Protein content of immortalized wild-type mouse embryonic fibroblasts (1 to 434 of 6949)

Embryonic fibroblasts were isolated from control mice on a C57BL/6J background at embryonic day 13.5, immortalized by serial passage, and lysed in a mild detergent buffer. These cells are the wild-type reference in a study of TUG (Aspscr1), a protein that sits at the compartment between the endoplasmic reticulum and the Golgi and is best known for controlling GLUT4 glucose transporter trafficking.

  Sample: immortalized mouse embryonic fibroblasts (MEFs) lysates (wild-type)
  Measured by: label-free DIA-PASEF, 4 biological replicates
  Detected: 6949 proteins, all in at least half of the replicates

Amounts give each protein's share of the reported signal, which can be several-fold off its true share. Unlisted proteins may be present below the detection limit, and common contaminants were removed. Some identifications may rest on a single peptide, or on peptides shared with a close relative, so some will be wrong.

Acta2 (Actin, aortic smooth muscle): 0.97%; Eef1a1 (Elongation factor 1-alpha 1): 0.96%; Pkm (Pyruvate kinase PKM): 0.85%; Hsp90ab1 (Heat shock protein HSP 90-beta): 0.65%; Gapdh (Glyceraldehyde-3-phosphate dehydrogenase): 0.59%; S100a6 (Protein S100-A6): 0.59%; Ptma (Prothymosin alpha): 0.56%; Eef2 (Elongation factor 2): 0.55%; Ldha (L-lactate dehydrogenase A chain): 0.55%; Actb (Actin, cytoplasmic 1): 0.54%; Anxa1 (Annexin A1): 0.54%; Cfl1 (Cofilin-1): 0.54%; Hspa1b (Heat shock 70 kDa protein 1B): 0.54%; Lgals1 (Galectin-1): 0.44%; Tubb4b (Tubulin beta-4B chain): 0.41%; Eno1 (Alpha-enolase): 0.41%; Ppia (Peptidyl-prolyl cis-trans isomerase A): 0.39%; Anxa2 (Annexin A2): 0.38%; Tuba1b (Tubulin alpha-1B chain): 0.37%; Rps18 (Small ribosomal subunit protein uS13): 0.36%; Rps3 (Small ribosomal subunit protein uS3): 0.34%; Hspa8 (Heat shock cognate 71 kDa protein): 0.33%; Ywhaz (14-3-3 protein zeta/delta): 0.32%; Tpi1 (Triosephosphate isomerase): 0.32%; Nme2 (Nucleoside diphosphate kinase B): 0.31%; Pfn1 (Profilin-1): 0.31%; Ran (GTP-binding nuclear protein Ran): 0.3%.
Aldoa (Fructose-bisphosphate aldolase A): 0.3%; Hspa5 (Endoplasmic reticulum chaperone BiP): 0.29%; Eif4a1 (Eukaryotic initiation factor 4A-I): 0.29%; Rps8 (Small ribosomal subunit protein eS8): 0.29%; Tubb5 (Tubulin beta-5 chain): 0.28%; Col1a1 (Collagen alpha-1(I) chain): 0.26%; MYL6 (Myosin light polypeptide 6): 0.26%; Eef1g (Elongation factor 1-gamma): 0.26%; Sod1 (Superoxide dismutase [Cu-Zn]): 0.26%; Rpl4 (Large ribosomal subunit protein uL4): 0.25%; Rpl23a (Large ribosomal subunit protein uL23): 0.24%; Rpl26 (Large ribosomal subunit protein uL24): 0.24%; Atp5f1a (ATP synthase F(1) complex subunit alpha, mitochondrial): 0.24%; Dstn (Destrin): 0.24%; Anxa5 (Annexin A5): 0.24%; Mif (Macrophage migration inhibitory factor): 0.23%; H1-2 (Histone H1.2): 0.23%; Myh9 (Myosin-9): 0.23%; H1-4 (Histone H1.4): 0.23%; Pdia3 (Protein disulfide-isomerase A3): 0.23%; Rpl18 (Large ribosomal subunit protein eL18): 0.23%; Serpinh1 (Serpin H1): 0.22%; Flna (Filamin-A): 0.22%; Hsp90b1 (Endoplasmin): 0.22%; Pcbp2 (Poly(rC)-binding protein 2): 0.21%; RPL15 (Large ribosomal subunit protein eL15): 0.21%; Rps15a (Small ribosomal subunit protein uS8): 0.21%.
Rpl3 (Large ribosomal subunit protein uL3): 0.21%; Rps14 (Small ribosomal subunit protein uS11): 0.21%; RACK1 (Small ribosomal subunit protein RACK1): 0.21%; Hsp90aa1 (Heat shock protein HSP 90-alpha): 0.21%; Arhgdia (Rho GDP-dissociation inhibitor 1): 0.21%; Calr (Calreticulin): 0.2%; Rpl13a (Large ribosomal subunit protein uL13): 0.2%; RPS9 (Small ribosomal subunit protein uS4): 0.2%; Prdx1 (Peroxiredoxin-1): 0.2%; Phgdh (D-3-phosphoglycerate dehydrogenase): 0.2%; Rps16 (Small ribosomal subunit protein uS9): 0.19%; RPL17 (Large ribosomal subunit protein uL22): 0.19%; Hspd1 (60 kDa heat shock protein, mitochondrial): 0.19%; Tagln2 (Transgelin-2): 0.19%; Rpl22 (Large ribosomal subunit protein eL22): 0.19%; Txn (Thioredoxin): 0.19%; Gsn (Gelsolin): 0.19%; Cnn2 (Calponin-2): 0.18%; Atp5f1b (ATP synthase F(1) complex catalytic subunit beta, mitochondrial): 0.18%; Pgk1 (Phosphoglycerate kinase 1): 0.18%; Rps11 (Small ribosomal subunit protein uS17): 0.18%; Pebp1 (Phosphatidylethanolamine-binding protein 1): 0.18%; Rpl7 (Large ribosomal subunit protein uL30): 0.18%; Rps19 (Small ribosomal subunit protein eS19): 0.18%; Rpl12 (Large ribosomal subunit protein uL11): 0.18%; Rpl18a (Large ribosomal subunit protein eL20): 0.17%; Npm1 (Nucleophosmin): 0.17%.
Lgals3 (Galectin-3): 0.17%; H1-5 (Histone H1.5): 0.16%; Rps28 (Small ribosomal subunit protein eS28): 0.16%; Rpsa (Small ribosomal subunit protein uS2): 0.16%; RPL27 (Large ribosomal subunit protein eL27): 0.16%; Cct8 (T-complex protein 1 subunit theta): 0.16%; Eef1d (Elongation factor 1-delta): 0.16%; Psat1 (Phosphoserine aminotransferase): 0.16%; Myh10 (Myosin-10): 0.16%; Slc25a3 (Solute carrier family 25 member 3): 0.16%; Wdr1 (WD repeat-containing protein 1): 0.16%; Mdh1 (Malate dehydrogenase, cytoplasmic): 0.15%; Rps27l (Small ribosomal subunit protein eS27-like): 0.15%; Anxa3 (Annexin A3): 0.15%; Rps3a (Small ribosomal subunit protein eS1): 0.15%; Hspa9 (Stress-70 protein, mitochondrial): 0.15%; Slc25a5 (ADP/ATP translocase 2): 0.15%; Rpl13 (Large ribosomal subunit protein eL13): 0.15%; Rps25 (Small ribosomal subunit protein eS25): 0.15%; Rplp2 (Large ribosomal subunit protein P2): 0.15%; H1-3 (Histone H1.3): 0.15%; Cct4 (T-complex protein 1 subunit delta): 0.15%; Hspb1 (Heat shock protein beta-1): 0.15%; RPS7 (Small ribosomal subunit protein eS7): 0.15%; Hint1 (Adenosine 5'-monophosphoramidase HINT1): 0.15%; Atp8a1 (Phospholipid-transporting ATPase IA): 0.15%; Actbl2 (Beta-actin-like protein 2): 0.15%.
Esd (S-formylglutathione hydrolase): 0.14%; Rpl7a (Large ribosomal subunit protein eL8): 0.14%; Clic1 (Chloride intracellular channel protein 1): 0.14%; Rps5 (Small ribosomal subunit protein uS7): 0.14%; Rps27a (Ubiquitin-ribosomal protein eS31 fusion protein): 0.14%; P4hb (Protein disulfide-isomerase): 0.14%; FKBP1A (Peptidyl-prolyl cis-trans isomerase FKBP1A): 0.14%; Uba1 (Ubiquitin-like modifier-activating enzyme 1): 0.14%; Got2 (Aspartate aminotransferase, mitochondrial): 0.14%; Hnrnpk (Heterogeneous nuclear ribonucleoprotein K): 0.14%; Vcp (Transitional endoplasmic reticulum ATPase): 0.14%; Rpl10 (Large ribosomal subunit protein uL16): 0.14%; Ube2n (Ubiquitin-conjugating enzyme E2 N): 0.14%; Capg (Macrophage-capping protein): 0.14%; Vcl (Vinculin): 0.14%; Rps21 (Small ribosomal subunit protein eS21): 0.14%; Rps4x (Small ribosomal subunit protein eS4): 0.13%; Lrrc59 (Leucine-rich repeat-containing protein 59): 0.13%; Rps20 (Small ribosomal subunit protein uS10): 0.13%; Fscn1 (Fascin): 0.13%; RPL11 (Large ribosomal subunit protein uL5): 0.13%; Naca (Nascent polypeptide-associated complex subunit alpha, muscle-specific form): 0.13%; Flnb (Filamin-B): 0.13%; Hspe1 (10 kDa heat shock protein, mitochondrial): 0.13%; Rplp0 (Large ribosomal subunit protein uL10): 0.13%; Rpl14 (Large ribosomal subunit protein eL14): 0.13%; Rpl19 (Large ribosomal subunit protein eL19): 0.13%.
Uchl1 (Ubiquitin carboxyl-terminal hydrolase isozyme L1): 0.13%; Rps13 (Small ribosomal subunit protein uS15): 0.13%; S100a11 (Protein S100-A11): 0.13%; Pgam1 (Phosphoglycerate mutase 1): 0.13%; Rtn4 (Reticulon-4): 0.13%; Cyb5r3 (NADH-cytochrome b5 reductase 3): 0.12%; Basp1 (Brain acid soluble protein 1): 0.12%; Rnh1 (Ribonuclease inhibitor): 0.12%; Ckap4 (Cytoskeleton-associated protein 4): 0.12%; Abracl (Costars family protein ABRACL): 0.12%; Flnc (Filamin-C): 0.12%; Cs (Citrate synthase, mitochondrial): 0.12%; Xrcc6 (X-ray repair cross-complementing protein 6): 0.12%; Hnrnpab (Heterogeneous nuclear ribonucleoprotein A/B): 0.12%; Rpl21 (Large ribosomal subunit protein eL21): 0.12%; Pdia6 (Protein disulfide-isomerase A6): 0.12%; Pcna (Proliferating cell nuclear antigen): 0.12%; HMGB1 (High mobility group protein B1): 0.12%; Ywhab (14-3-3 protein beta/alpha): 0.12%; Cct6a (T-complex protein 1 subunit zeta): 0.12%; Nme1 (Nucleoside diphosphate kinase A): 0.12%; Rpl36 (Large ribosomal subunit protein eL36): 0.12%; Pa2g4 (Proliferation-associated protein 2G4): 0.12%; Rpl8 (Large ribosomal subunit protein uL2): 0.12%; Gsto1 (Glutathione S-transferase omega-1): 0.11%; Phb2 (Prohibitin-2): 0.11%; Ranbp1 (Ran-specific GTPase-activating protein): 0.11%.
Rpl6 (Large ribosomal subunit protein eL6): 0.11%; Ybx1 (Y-box-binding protein 1): 0.11%; Ptprb (Receptor-type tyrosine-protein phosphatase beta): 0.11%; Rps2 (Small ribosomal subunit protein uS5): 0.11%; Mapre1 (Microtubule-associated protein RP/EB family member 1): 0.11%; Nars1 (Asparagine--tRNA ligase, cytoplasmic): 0.11%; Rpl27a (Large ribosomal subunit protein uL15): 0.11%; Ptbp1 (Polypyrimidine tract-binding protein 1): 0.11%; Rpl5 (Large ribosomal subunit protein uL18): 0.11%; Set (Protein SET): 0.11%; Arf1 (ADP-ribosylation factor 1): 0.11%; Msn (Moesin): 0.11%; Ywhae (14-3-3 protein epsilon): 0.11%; Rpl9 (Large ribosomal subunit protein uL6): 0.11%; Aldh2 (Aldehyde dehydrogenase, mitochondrial): 0.11%; Gdi1 (Rab GDP dissociation inhibitor alpha): 0.11%; Rpl28 (Large ribosomal subunit protein eL28): 0.1%; Hdgf (Hepatoma-derived growth factor): 0.1%; Plec (Plectin): 0.1%; Rps23 (Small ribosomal subunit protein uS12): 0.1%; Tmsb10 (Thymosin beta-10): 0.1%; Ywhag (14-3-3 protein gamma): 0.1%; Vat1 (Synaptic vesicle membrane protein VAT-1 homolog): 0.1%; Cnn3 (Calponin-3): 0.1%; Cct2 (T-complex protein 1 subunit beta): 0.1%; Anxa6 (Annexin A6): 0.1%; Rpl10a (Large ribosomal subunit protein uL1): 0.1%.
Atp5po (ATP synthase peripheral stalk subunit OSCP, mitochondrial): 0.099%; Prdx5 (Peroxiredoxin-5, mitochondrial): 0.098%; Hmgb2 (High mobility group protein B2): 0.097%; RAC1 (Ras-related C3 botulinum toxin substrate 1): 0.097%; Phb1 (Prohibitin 1): 0.096%; Glud1 (Glutamate dehydrogenase 1, mitochondrial): 0.096%; Rpl29 (Large ribosomal subunit protein eL29): 0.095%; Rpl35a (Large ribosomal subunit protein eL33): 0.095%; Pdlim1 (PDZ and LIM domain protein 1): 0.095%; Rpl32 (Large ribosomal subunit protein eL32): 0.094%; Atp5mf (ATP synthase F(0) complex subunit f, mitochondrial): 0.094%; Limd1 (LIM domain-containing protein 1): 0.094%; St13 (Hsc70-interacting protein): 0.093%; Psma1 (Proteasome subunit alpha type-1): 0.093%; Eftud2 (116 kDa U5 small nuclear ribonucleoprotein component): 0.093%; Calm1/Calm2/Calm3 (Calmodulin-1): 0.093%; Gars1 (Glycine--tRNA ligase): 0.092%; COX5A (Cytochrome c oxidase subunit 5A, mitochondrial): 0.09%; Serpinb6 (Serpin B6): 0.089%; Cdk1 (Cyclin-dependent kinase 1): 0.089%; Sars1 (Serine--tRNA ligase, cytoplasmic): 0.089%; S100a4 (Protein S100-A4): 0.088%; Tpm1 (Tropomyosin alpha-1 chain): 0.088%; Canx (Calnexin): 0.088%; Rpl35 (Large ribosomal subunit protein uL29): 0.088%; Ahcy (Adenosylhomocysteinase): 0.088%; Rpl34 (Large ribosomal subunit protein eL34): 0.087%.
Tln1 (Talin-1): 0.087%; Atp5f1c (ATP synthase F(1) complex subunit gamma, mitochondrial): 0.087%; Csrp1 (Cysteine and glycine-rich protein 1): 0.087%; Srsf3 (Serine/arginine-rich splicing factor 3): 0.086%; Ugdh (UDP-glucose 6-dehydrogenase): 0.085%; Pgd (6-phosphogluconate dehydrogenase, decarboxylating): 0.085%; Mdh2 (Malate dehydrogenase, mitochondrial): 0.084%; Stx17 (Syntaxin-17): 0.084%; Rps6 (Small ribosomal subunit protein eS6): 0.083%; Ube2v2 (Ubiquitin-conjugating enzyme E2 variant 2): 0.083%; Tpm4 (Tropomyosin alpha-4 chain): 0.082%; Capns1 (Calpain small subunit 1): 0.082%; Psma6 (Proteasome subunit alpha type-6): 0.082%; Cnbp (CCHC-type zinc finger nucleic acid binding protein): 0.082%; Rdx (Radixin): 0.082%; Dpysl2 (Dihydropyrimidinase-related protein 2): 0.082%; Ddx17 (Probable ATP-dependent RNA helicase DDX17): 0.082%; Rpl36a (Large ribosomal subunit protein eL42): 0.082%; Rps17 (Small ribosomal subunit protein eS17): 0.081%; Atp1a3 (Sodium/potassium-transporting ATPase subunit alpha-3): 0.081%; Capzb (F-actin-capping protein subunit beta): 0.081%; Tcp1 (T-complex protein 1 subunit alpha): 0.081%; Rps12 (Small ribosomal subunit protein eS12): 0.08%; Eif5a (Eukaryotic translation initiation factor 5A-1): 0.08%; Eif2s3x (Eukaryotic translation initiation factor 2 subunit 3, X-linked): 0.08%; Snd1 (Staphylococcal nuclease domain-containing protein 1): 0.08%; Ncl (Nucleolin): 0.08%.
RPL24 (Large ribosomal subunit protein eL24): 0.08%; Hnrnpa2b1 (Heterogeneous nuclear ribonucleoproteins A2/B1): 0.079%; RHOA (Transforming protein RhoA): 0.079%; HNRNPA1 (Heterogeneous nuclear ribonucleoprotein A1): 0.079%; Cct3 (T-complex protein 1 subunit gamma): 0.079%; Asns (Asparagine synthetase [glutamine-hydrolyzing]): 0.078%; Kpnb1 (Importin subunit beta-1): 0.078%; Rpl23 (Large ribosomal subunit protein uL14): 0.077%; Ddost (Dolichyl-diphosphooligosaccharide--protein glycosyltransferase 48 kDa subunit): 0.077%; Tubb6 (Tubulin beta-6 chain): 0.077%; Tpm3 (Tropomyosin alpha-3 chain): 0.076%; Taldo1 (Transaldolase): 0.076%; Stip1 (Stress-induced-phosphoprotein 1): 0.076%; Ywhaq (14-3-3 protein theta): 0.076%; Psmd14 (26S proteasome non-ATPase regulatory subunit 14): 0.075%; YWHAH (14-3-3 protein eta): 0.075%; Prkcsh (Glucosidase 2 subunit beta): 0.075%; P4ha1 (Prolyl 4-hydroxylase subunit alpha-1): 0.075%; Prdx2 (Peroxiredoxin-2): 0.075%; Ganab (Neutral alpha-glucosidase AB): 0.075%; Nap1l1 (Nucleosome assembly protein 1-like 1): 0.074%; Dpysl3 (Dihydropyrimidinase-related protein 3): 0.074%; Prmt1 (Protein arginine N-methyltransferase 1): 0.074%; Akr1b1 (Aldo-keto reductase family 1 member B1): 0.074%; Oxct1 (Succinyl-CoA:3-ketoacid coenzyme A transferase 1, mitochondrial): 0.073%; Cstb (Cystatin-B): 0.072%; Cct5 (T-complex protein 1 subunit epsilon): 0.072%.
Hnrnpd (Heterogeneous nuclear ribonucleoprotein D0): 0.072%; Cdc42 (Cell division control protein 42 homolog): 0.071%; Fau (Ubiquitin-like FUBI-ribosomal protein eS30 fusion protein): 0.071%; Gstp1 (Glutathione S-transferase P 1): 0.071%; Igtp (Immunity-related GTPase family M protein 3): 0.071%; Oat (Ornithine aminotransferase, mitochondrial): 0.071%; Nes (Nestin): 0.071%; Aars1 (Alanine--tRNA ligase, cytoplasmic): 0.07%; Rab11b (Ras-related protein Rab-11B): 0.07%; Pabpc1 (Polyadenylate-binding protein 1): 0.069%; Cap1 (Adenylyl cyclase-associated protein 1): 0.069%; Cnn1 (Calponin-1): 0.069%; Cct7 (T-complex protein 1 subunit eta): 0.068%; H2AC20 (Histone H2A type 2-C): 0.068%; Idh2 (Isocitrate dehydrogenase [NADP], mitochondrial): 0.068%; Atic (Bifunctional purine biosynthesis protein ATIC): 0.068%; Col1a2 (Collagen alpha-2(I) chain): 0.068%; PSMA5 (Proteasome subunit alpha type-5): 0.068%; Eif4a3 (Eukaryotic initiation factor 4A-III): 0.067%; Cltc (Clathrin heavy chain 1): 0.067%; Tubb2a (Tubulin beta-2A chain): 0.067%; Psmd13 (26S proteasome non-ATPase regulatory subunit 13): 0.067%; Slc3a2 (Amino acid transporter heavy chain SLC3A2): 0.066%; Pcbp1 (Poly(rC)-binding protein 1): 0.066%; Rpl31 (Large ribosomal subunit protein eL31): 0.066%; Arf4 (ADP-ribosylation factor 4): 0.065%; Zbtb24 (Zinc finger and BTB domain-containing protein 24): 0.065%.
Psmb6 (Proteasome subunit beta type-6): 0.065%; Lrch4 (Leucine-rich repeat and calponin homology domain-containing protein 4): 0.065%; Capn2 (Calpain-2 catalytic subunit): 0.065%; Uqcrc1 (Cytochrome b-c1 complex subunit 1, mitochondrial): 0.065%; Lamp1 (Lysosome-associated membrane glycoprotein 1): 0.065%; Nedd4 (E3 ubiquitin-protein ligase NEDD4): 0.065%; Tmem241 (UDP-N-acetylglucosamine transporter TMEM241): 0.064%; SUMO2 (Small ubiquitin-related modifier 2): 0.064%; Lasp1 (LIM and SH3 domain protein 1): 0.064%; Pafah1b1 (Platelet-activating factor acetylhydrolase IB subunit beta): 0.064%; Atp1a1 (Sodium/potassium-transporting ATPase subunit alpha-1): 0.063%; Rars1 (Arginine--tRNA ligase, cytoplasmic): 0.063%; Rpl39 (Large ribosomal subunit protein eL39): 0.062%; Ppa1 (Inorganic pyrophosphatase): 0.062%; Cycs (Cytochrome c, somatic): 0.062%; TAGLN3 (Transgelin-3): 0.062%; Nherf1 (Na(+)/H(+) exchange regulatory cofactor NHE-RF1): 0.062%; Hnrnpu (Heterogeneous nuclear ribonucleoprotein U): 0.061%; Aprt (Adenine phosphoribosyltransferase): 0.061%; Vars1 (Valine--tRNA ligase): 0.061%; Rab1a (Ras-related protein Rab-1A): 0.061%; Septin11 (Septin-11): 0.061%; Ldb3 (LIM domain-binding protein 3): 0.061%; Hsd17b12 (Very-long-chain 3-oxoacyl-CoA reductase): 0.061%; Nudc (Nuclear migration protein nudC): 0.061%; S100a10 (Protein S100-A10): 0.061%; Cox6c (Cytochrome c oxidase subunit 6C): 0.06%.
Psmb1 (Proteasome subunit beta type-1): 0.06%; Map4 (Microtubule-associated protein 4): 0.06%; Cavin1 (Caveolae-associated protein 1): 0.06%; Rab5a (Ras-related protein Rab-5A): 0.06%; Dbi (Acyl-CoA-binding protein): 0.06%; Atp5pb (ATP synthase peripheral stalk subunit b, mitochondrial): 0.06%; Rbm3 (RNA-binding protein 3): 0.06%; Calu (Calumenin): 0.059%; Cdk2 (Cyclin-dependent kinase 2): 0.059%; Gpi (Glucose-6-phosphate isomerase): 0.059%; Sri (Sorcin): 0.059%; EIF2S1 (Eukaryotic translation initiation factor 2 subunit 1): 0.059%; P4ha2 (Prolyl 4-hydroxylase subunit alpha-2): 0.059%; Hnrnpm (Heterogeneous nuclear ribonucleoprotein M): 0.059%; Vdac1 (Non-selective voltage-gated ion channel VDAC1): 0.058%; Eif3e (Eukaryotic translation initiation factor 3 subunit E): 0.058%; Ola1 (Obg-like ATPase 1): 0.058%; Rpn1 (Dolichyl-diphosphooligosaccharide--protein glycosyltransferase subunit 1): 0.058%; Hadhb (Trifunctional enzyme subunit beta, mitochondrial): 0.058%; Vwa8 (von Willebrand factor A domain-containing protein 8): 0.058%; Itgb1 (Integrin beta-1): 0.057%; Tars1 (Threonine--tRNA ligase 1, cytoplasmic): 0.057%; Copb2 (Coatomer subunit beta'): 0.057%; Tkt (Transketolase): 0.057%; Eif4g1 (Eukaryotic translation initiation factor 4 gamma 1): 0.057%; SRSF1 (Serine/arginine-rich splicing factor 1): 0.057%; Atxn2l (Ataxin-2-like protein): 0.057%.
Eif3f (Eukaryotic translation initiation factor 3 subunit F): 0.056%; Rab2a (Ras-related protein Rab-2A): 0.056%; Tgm2 (Protein-glutamine gamma-glutamyltransferase 2): 0.056%; Syncrip (Heterogeneous nuclear ribonucleoprotein Q): 0.056%; Vim (Vimentin): 0.056%; Rps24 (Small ribosomal subunit protein eS24): 0.056%; Kars1 (Lysine--tRNA ligase): 0.055%; Idh3a (Isocitrate dehydrogenase [NAD] subunit alpha, mitochondrial): 0.055%; Vdac2 (Non-selective voltage-gated ion channel VDAC2): 0.055%; Hspa4 (Heat shock 70 kDa protein 4): 0.055%; Rab7a (Ras-related protein Rab-7a): 0.054%; Cyb5b (Cytochrome b5 type B): 0.054%; Nomo1 (BOS complex subunit NOMO1): 0.054%; Psmb4 (Proteasome subunit beta type-4): 0.053%; Rps10 (Small ribosomal subunit protein eS10): 0.053%; Txnrd1 (Thioredoxin reductase 1, cytoplasmic): 0.053%; ARPC2 (Actin-related protein 2/3 complex subunit 2): 0.053%; Sh3bgrl (Adapter Sh3bgrl): 0.053%; Rpn2 (Dolichyl-diphosphooligosaccharide--protein glycosyltransferase subunit 2): 0.052%; Cryab (Alpha-crystallin B chain): 0.052%; Atp5pd (ATP synthase peripheral stalk subunit d, mitochondrial): 0.052%; Cand1 (Cullin-associated NEDD8-dissociated protein 1): 0.052%; Aco2 (Aconitate hydratase, mitochondrial): 0.052%; Hdlbp (Vigilin): 0.052%; Got1 (Aspartate aminotransferase, cytoplasmic): 0.052%; Shmt2 (Serine hydroxymethyltransferase, mitochondrial): 0.051%; Eif3c (Eukaryotic translation initiation factor 3 subunit C): 0.051%.
Praf2 (PRA1 family protein 2): 0.051%; Adss2 (Adenylosuccinate synthetase isozyme 2): 0.051%; Rad23b (UV excision repair protein RAD23 homolog B): 0.051%; Tpd52l2 (Tumor protein D54): 0.05%; Fabp5 (Fatty acid-binding protein 5): 0.05%; Tmpo (Lamina-associated polypeptide 2, isoforms alpha/zeta): 0.05%; Sec61b (Protein transport protein Sec61 subunit beta): 0.05%; Atp5f1d (ATP synthase F(1) complex subunit delta, mitochondrial): 0.049%; Pls3 (Plastin-3): 0.049%; Atp5me (ATP synthase F(0) complex subunit e, mitochondrial): 0.049%; Mybbp1a (Myb-binding protein 1A): 0.049%; PPP1CC (Serine/threonine-protein phosphatase PP1-gamma catalytic subunit): 0.049%; Ddx3x (ATP-dependent RNA helicase DDX3X): 0.049%; Rab13 (Ras-related protein Rab-13): 0.049%; Psma4 (Proteasome subunit alpha type-4): 0.049%; Srsf6 (Serine/arginine-rich splicing factor 6): 0.049%; Atp2a2 (Sarcoplasmic/endoplasmic reticulum calcium ATPase 2): 0.049%; Hnrnph2 (Heterogeneous nuclear ribonucleoprotein H2): 0.049%; Zyx (Zyxin): 0.049%; Tpt1 (Translationally-controlled tumor protein): 0.049%; Pdhb (Pyruvate dehydrogenase E1 component subunit beta, mitochondrial): 0.049%; Uap1l1 (UDP-N-acetylhexosamine pyrophosphorylase-like protein 1): 0.049%; Ybx3 (Y-box-binding protein 3): 0.048%; Ints1 (Integrator complex subunit 1): 0.048%; SRSF2 (Serine/arginine-rich splicing factor 2): 0.048%; Eif3b (Eukaryotic translation initiation factor 3 subunit B): 0.048%; Ppp2r1a (Serine/threonine-protein phosphatase 2A 65 kDa regulatory subunit A alpha isoform): 0.048%.
Akr1e2 (1,5-anhydro-D-fructose reductase): 0.048%; Cttn (Src substrate cortactin): 0.048%; Tagln (Transgelin): 0.048%; Pfkl (ATP-dependent 6-phosphofructokinase, liver type): 0.048%; Nedd4l (E3 ubiquitin-protein ligase NEDD4-like): 0.047%; P62803 (Histone H4): 0.047%; Eif4b (Eukaryotic translation initiation factor 4B): 0.047%; Acp1 (Low molecular weight phosphotyrosine protein phosphatase): 0.047%; Arpc4 (Actin-related protein 2/3 complex subunit 4): 0.047%; Npc2 (NPC intracellular cholesterol transporter 2): 0.047%; Ddx5 (Probable ATP-dependent RNA helicase DDX5): 0.047%; Myh14 (Myosin-14): 0.047%; Prune2 (Protein prune homolog 2): 0.047%; Rplp1 (Large ribosomal subunit protein P1): 0.047%, detected in 3 of 4; ACTG1 (Actin, cytoplasmic 2): 0.046%, detected in 3 of 4; Psmb5 (Proteasome subunit beta type-5): 0.046%; Eif4ebp1 (Eukaryotic translation initiation factor 4E-binding protein 1): 0.046%; Clta (Clathrin light chain A): 0.046%; Ndufa4 (Cytochrome c oxidase subunit NDUFA4): 0.046%; Anxa4 (Annexin A4): 0.046%; Manf (Mesencephalic astrocyte-derived neurotrophic factor): 0.046%; Khsrp (Far upstream element-binding protein 2): 0.046%; Mlxipl (Carbohydrate-responsive element-binding protein): 0.045%; Rps29 (Small ribosomal subunit protein uS14): 0.045%; Eif3h (Eukaryotic translation initiation factor 3 subunit H): 0.045%; Fhl1 (Four and a half LIM domains protein 1): 0.045%; Septin9 (Septin-9): 0.045%.
Psap (Prosaposin): 0.045%; Snrpd3 (Small nuclear ribonucleoprotein Sm D3): 0.045%.

The most abundant proteins are typical of cultured cells: glycolytic enzymes (Pkm, Gapdh, Ldha, Eno1, Tpi1, Aldoa), translation factors, ribosomal proteins, chaperones and cytoskeletal proteins. Smooth muscle actin (Acta2) ranks first, consistent with the myofibroblast-like state that fibroblasts often adopt in culture, and type I collagen is also near the top.